Hypoxia-inducible factor 1-alpha inhibitor (Hif1an) in Mus musculus

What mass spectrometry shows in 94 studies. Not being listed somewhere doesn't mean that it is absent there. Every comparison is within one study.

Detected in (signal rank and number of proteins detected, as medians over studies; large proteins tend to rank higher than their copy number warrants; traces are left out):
rectus femoris muscle: no. 1100 of 2700 (1 study)
soleus muscle: no. 2100 of 4800 (3 studies, 1700 to 2100)
primary neurons: no. 3100 of 9200 (1 study)
embryo head: no. 2900 of 7400 (1 study)
lung adenocarcinoma cells: no. 2600 of 5500 (1 study)
spermatocytes: no. 2900 of 7000 (1 study)
quadriceps muscle: no. 2300 of 4200 (2 studies, 1500 to 3200)
muscle: no. 2100 of 3500 (1 study)
gastrocnemius muscle: no. 2300 of 3800 (4 studies, 1500 to 3500)
tibialis anterior muscle: no. 2100 of 3000 (1 study)
posterior presomitic mesoderm: no. 3300 of 7400 (1 study)
activated CD4+ T cells: no. 2700 of 4600 (2 studies, 2300 to 3100)
anterior presomitic mesoderm: no. 3500 of 7500 (1 study)
brain: no. 3200 of 6400 (6 studies, 600 to 6200)
somites: no. 3500 of 7500 (1 study)
skeletal muscle: no. 2500 of 3800 (7 studies, 740 to 2700)
oocytes: no. 2900 of 4800 (2 studies, 2300 to 3500)
ovary: no. 3700 of 7900 (1 study)
heart: no. 3200 of 6000 (3 studies, 2900 to 4600)
spermatogonia: no. 3600 of 7300 (1 study)
diaphragm: no. 3600 of 6100 (1 study)
right ventricle: no. 3300 of 4900 (1 study)
CD4+ T cells: no. 4000 of 7200 (2 studies, 3900 to 4100)
neuroblastoma tumor: no. 4300 of 8200 (2 studies, 3000 to 5600)
CD8+ T cells: no. 4000 of 7100 (2 studies, 2900 to 5100)
B16-F10 cells: no. 4100 of 7400 (1 study)
embryonic fibroblasts: no. 4000 of 6700 (5 studies, 2800 to 5700)
BV-2 cells: no. 4400 of 8100 (1 study)
spinal cord stem cell cultures: no. 4300 of 7700 (1 study)
bone marrow inflammatory monocytes: no. 4000 of 6700 (1 study)
round spermatids: no. 3900 of 6100 (2 studies, 3700 to 4100)
head: no. 3800 of 5800 (1 study)
IMG microglial cells: no. 4500 of 7800 (2 studies, 4400 to 4600)
NIH-3T3 cells: no. 4200 of 6800 (1 study)
cortical neurons: no. 4800 of 8600 (1 study)
colon: no. 5100 of 9400 (2 studies, 4700 to 5500)
muscle stem cells: no. 4300 of 6900 (1 study)
embryonic stem cells: no. 4400 of 7200 (7 studies, 3100 to 5700)
dorsal root ganglion: no. 5000 of 8800 (2 studies, 4500 to 5500)
ML-1 cells: no. 4600 of 7000 (1 study)
Th2 cells: no. 4600 of 7200 (2 studies, 4600 to 4700)
T cells: no. 4800 of 7400 (1 study)
adipose tissue: no. 4500 of 6500 (1 study)
retina: no. 4600 of 6500 (2 studies, 4000 to 5100)
B cells: no. 4900 of 7500 (1 study)
peritoneal macrophages: no. 4800 of 6800 (1 study)
testis: no. 5300 of 8600 (3 studies, 5100 to 5400)
lung: no. 5600 of 9100 (3 studies, 4400 to 5800)
hepatoma cells: no. 5500 of 8600 (1 study)
brown adipose tissue: no. 5300 of 7900 (1 study)
gonadal white adipocytes: no. 5300 of 7600 (1 study)
pancreatic islets: no. 5600 of 8500 (2 studies, 5400 to 5800)
bone marrow-derived macrophages: no. 5400 of 7800 (1 study)
visceral adipose tissue: no. 5900 of 8700 (1 study)
subcutaneous adipose tissue: no. 6100 of 8700 (1 study)

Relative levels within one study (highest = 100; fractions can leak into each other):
fractions of neural stem cells: cytosol 100, whole 52, nucleus 14

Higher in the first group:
120 h vs 0 h [mouse embryonic stem cell-derived gastruloids]: 1.6x (n=3)
6-AN/Cys@ZIF-8 (24 h) vs untreated [mouse Hepa1-6 hepatoma cells]: 1.5x (n=4)
Ndufs4 knockout vs non-targeting control [allograft tumors of mouse melanoma cells grown in C57BL/6 mice]: 1.4x (n=4)

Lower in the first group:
FOXK1 overexpression vs empty vector, both activated with CD3/CD28 for 48 h [primary CD4+ T cells from mice transduced with a Foxk1 vector vs primary CD4+ T cells from mice transduced with an empty vector]: 1.7x (n=4)
wild-type C. rodentium-attached cells (6 dpi) vs uninfected [EpCAM+ colonic epithelial cells sorted from distal colon of C57BL/6 mice]: 1.6x (n=3)
CRM12 C. rodentium-attached cells (6 dpi) vs uninfected [EpCAM+ colonic epithelial cells sorted from distal colon of C57BL/6 mice]: 1.5x (n=3)
C. rodentium-attached vs non-attached cells, CRM12 infection at 6 dpi [EpCAM+ colonic epithelial cells sorted from distal colon of C57BL/6 mice]: 1.6x (n=3)
CYLD-deficient vs wild-type, day 3 of reprogramming [mouse embryonic fibroblasts and early iPSC colonies during reprogramming with Yamanaka factors]: 1.8x (n=3)
CYLD-deficient vs wild-type, day 4 of reprogramming [mouse embryonic fibroblasts and early iPSC colonies during reprogramming with Yamanaka factors]: 2.2x (n=3)
COX10 knockout vs wild type [gastrocnemius muscle of adult male mice]: 2.4x (n=3)
wild-type Citrobacter rodentium infection vs uninfected [intestinal epithelial cells isolated from the colon of mice]: 1.3x (n=2)
IgE and IL-33 vs untreated [cultured primary mouse mast cells]: 1.6x (n=4)
IL-4 and IL-33 vs untreated [cultured primary mouse mast cells]: 1.9x (n=4)
IgE, IL-4 and IL-33 vs untreated [cultured primary mouse mast cells]: 2.5x (n=4)
postnatal day 5 vs day 2 [oocytes isolated from mouse ovaries]: 1.8x (n=6)
zygotene vs leptotene spermatocytes [sorted male germ cells from mouse testis]: 1.8x (n=3)

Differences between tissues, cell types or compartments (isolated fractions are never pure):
nucleus vs whole cell input [mouse neural stem cells]: 3.6x lower (n=4)
nucleus vs cytosol [mouse neural stem cells]: 7.1x lower (n=4)